CL 16:0_16:1_14:0_18:1

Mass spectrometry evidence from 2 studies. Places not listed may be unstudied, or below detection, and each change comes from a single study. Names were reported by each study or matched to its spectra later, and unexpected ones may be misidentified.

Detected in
• A549 cells (Homo sapiens)  1 study
• LS174T cells (Homo sapiens)  1 study
• MIA PaCa-2 cells (Homo sapiens)  1 study